== Metabolites identified in pooled tissues of the willow Salix chienii ==

Salix chienii is a shrubby willow from eastern China. Several of its tissues were combined and profiled by liquid chromatography with tandem mass spectrometry, and compounds were named by matching their fragment spectra to reference libraries. Willows belong to the Salicaceae, a family known for salicylate-derived and phenolic defence compounds.

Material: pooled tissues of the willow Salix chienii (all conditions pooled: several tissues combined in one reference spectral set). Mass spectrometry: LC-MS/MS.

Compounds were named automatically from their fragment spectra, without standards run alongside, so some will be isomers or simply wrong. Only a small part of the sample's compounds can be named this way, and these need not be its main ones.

- 3-O-Feruloylquinic acid
- 4-Guanidinobutanoic acid
- 4-p-Coumaroylquinic acid
- 5'-Methylthioadenosine
- [(2S,3S)-5,7-Dihydroxy-4-oxo-2-phenyl-2,3-dihydrochromen-3-yl] acetate
- Choline
- Citric acid
- Dehydroascorbic acid
- Epigallocatechin
- Jasmonic acid
- Malic acid
- N-Acetylphenylalanine
- N-Acetyltryptophan
- Nicotinamide riboside
- Nothofagin
- Pantothenic acid
- Phenylalanine
- Phloretin
- Quinic acid
- Riboflavin
- Salicylic acid
- Syringaldehyde
- Vicenin 2

Much of the list comes from phenylpropanoid metabolism: quinic acid esters of ferulic and p-coumaric acid, the dihydrochalcones phloretin and nothofagin, flavonoids such as epigallocatechin and the C-glycoside vicenin 2, and syringaldehyde. Salicylic acid and jasmonic acid, two major plant defence hormones, were both identified, next to central acids such as citric and malic acid. Names rest on spectral library matches, so closely related isomers, for example the position of the acyl group on quinic acid, may not be told apart.